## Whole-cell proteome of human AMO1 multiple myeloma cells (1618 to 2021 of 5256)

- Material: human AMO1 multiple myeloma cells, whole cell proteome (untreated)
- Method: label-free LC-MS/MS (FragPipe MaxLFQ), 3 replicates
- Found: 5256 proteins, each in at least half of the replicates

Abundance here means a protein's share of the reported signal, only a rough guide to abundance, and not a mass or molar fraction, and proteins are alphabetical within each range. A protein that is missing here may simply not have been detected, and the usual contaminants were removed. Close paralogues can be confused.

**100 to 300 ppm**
- ACBD3
- ARHGEF2
- BAK1
- CARM1
- CASP10
- CBX1
- CCDC90B
- CEND1
- CETN2
- CHAMP1
- COA3
- COPS5
- COPS8
- CPD
- CREB1
- CSK
- CTBP1
- DNAJA3
- DNAJC7
- EBNA1BP2
- EIF2AK2
- ETFDH
- FLII
- FXR2
- GOLPH3L
- HAGH
- HTATSF1
- IDI1
- KRI1
- LARP1
- LARS2
- MED4
- MRM3
- MRPS23
- MRTO4
- MSRB2
- NAA10
- NDUFA11
- NPTN
- NQO1
- NSF
- NUBP2
- NUP155
- ODF2
- OTUD6B
- PDXK
- PLEKHG4
- PLPBP
- PTGR2
- RAB35
- RALA
- RSRC2
- SEC23A
- SH3KBP1
- SPAG7
- SRP72
- STK10
- TMED7
- TRA2A
- TSSC4
- UBXN7
- UQCR10
- UTP4
- WDR5
- YKT6
- ZC3H4

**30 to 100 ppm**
- AASDHPPT
- ABI1
- ACOT9
- ACSF2
- ADSL
- ADSS2
- AGA
- AGTRAP
- AKAP13
- AKAP8L
- ALDH1B1
- ALDH6A1
- ALG2
- ALG5
- ALOX5AP
- ANXA4
- AP3D1
- APEH
- APIP
- APOBEC3C
- APPL1
- ARF4
- ARFGAP1
- ARL1
- ASF1A
- ASH2L
- ASS1
- ATL3
- ATP2B4
- ATP6V1B2
- ATP6V1G1
- ATPAF1
- ATXN10
- BAG6
- BCL2L13
- BDH1
- BOP1
- BRD4
- BRI3BP
- BRIX1
- CAV1
- CBFB
- CBL
- CCDC51
- CD58
- CDKN1B
- CHLSN
- CLIC2
- CMSS1
- CNOT1
- COMMD3
- COMMD9
- COMT
- COQ9
- CPNE3
- CRELD2
- CRYL1
- CRYZ
- CSTF3
- CWC15
- CYB5R1
- DAP
- DAP3
- DAXX
- DBN1
- DCAF1
- DCTPP1
- DDX23
- DDX42
- DDX47
- DERA
- DHRS7
- DIAPH1
- DNAJC2
- DPM1
- DPP3
- DYNC1LI1
- DYNLRB1
- ECPAS
- EDC4
- EEF1E1
- EIF2B1
- EIF2B2
- EIF2B3
- EIF4G2
- ELF1
- ELOB
- EMD
- EPS15
- ERGIC2
- ERGIC3
- ERLEC1
- ESYT2
- EXOC4
- EXOSC6
- F11R
- FAF1
- FAHD1
- FAM114A2
- FAM32A
- FLOT1
- FLOT2
- FMR1
- FUBP3
- GABARAPL2
- GABPA
- GADD45GIP1
- GDI1
- GFM2
- GGCT
- GM2A
- GNS
- GOLGA2
- GOLGB1
- GOLPH3
- GPS1
- GRWD1
- GSTK1
- GSTM1
- GTF2A1
- GTF2E2
- GTF3C1
- GTPBP3
- HAT1
- HDAC2
- HDDC3
- HDHD2
- HEATR1
- HEXIM1
- HK1
- HMG20A
- HNRNPLL
- HS1BP3
- HSDL2
- HSPA13
- HSPA14
- IARS2
- IGF2BP3
- IKZF3
- IL2RG
- IMPA1
- IMPDH1
- IPO4
- IRF2BP2
- KCNAB2
- KIF2A
- KPNA3
- KPNA6
- LACTB
- LAMTOR1
- LAMTOR3
- LAX1
- LIMD1
- LIN7C
- LRCH3
- LRRC47
- LY9
- LYPLA1
- MAGT1
- MAK16
- MAN2A1
- MAVS
- MBNL1
- MDC1
- MECR
- METTL16
- MFAP1
- MGST3
- MICOS13
- MLEC
- MOB1B
- MORC2
- MPHOSPH6
- MPST
- MRPL40
- MRPL46
- MRPL49
- MRPL54
- MRPS16
- MRPS18B
- MRPS27
- MRPS28
- MRPS9
- MSH2
- MSH6
- MT-ATP8
- MTA1
- MTHFD1L
- MTX1
- MYL6B
- MYO1D
- MYO6
- NAPG
- NCBP1
- NDRG2
- NDUFA3
- NDUFB4
- NDUFC2
- NFKB1
- NGLY1
- NHERF2
- NIP7
- NLE1
- NOC3L
- NOL10
- NOL11
- NOP10
- NRBP1
- NSDHL
- NTHL1
- NUDT2
- NUFIP2
- NUP107
- NUP214
- NUP88
- NUP93
- NUP98
- PAF1
- PAIP1
- PALM2AKAP2
- PAN3
- PARN
- PCNT
- PCYOX1
- PDE12
- PDIA5
- PEX19
- PGM3
- PHF5A
- PHYKPL
- PICALM
- PITPNB
- PLXNB2
- PML
- PMVK
- PNO1
- POLR1G
- POLR2I
- PPIG
- PPIH
- PPP1CC
- PPP1R10
- PPP3CA
- PRCP
- PREP
- PRMT5
- PRP4K
- PRPF38B
- PRRC1
- PRUNE1
- PSAP
- PSMG3
- PTRHD1
- PUS1
- PYCR2
- PYM1
- RAB14
- RAB5A
- RAB5B
- RAB8B
- RANBP2
- RANGAP1
- RAP2B
- RBM10
- RBM22
- RBM42
- REPIN1
- RFC2
- RGS10
- RMDN1
- RNF213
- RNPEP
- RPL7L1
- SBDS
- SEC62
- SEC63
- SEH1L
- SHMT1
- SIAE
- SKIC3
- SLAMF7
- SLC25A1
- SLC25A10
- SLC25A12
- SLC25A13
- SLC44A1
- SMARCA4
- SMARCE1
- SMU1
- SNAPIN
- SNRNP40
- SNW1
- SNX1
- SNX18
- SP100
- SPR
- SQOR
- SRP54
- SRSF4
- STK39
- STX12
- STXBP2
- SULT1A3
- SUPV3L1
- SYPL1
- TBC1D15
- TGOLN2
- THOC7
- THUMPD1
- TIMM8A
- TMED4
- TRMT10C
- TRMT6
- TRNT1
- TSR2
- TUBA1A
- TXLNA
- UBA6
- UBFD1
- UBL4A
- UGDH
- URI1
- USP34
- UTP3
- VAPB
- VCL
- VPS26A
- WASHC4
- WDFY1
- WDR77
- WRNIP1
- XPO7
- YBEY
- ZC3H11A
- ZC3H18
- ZC3HAV1
- ZMAT2
- ZNF622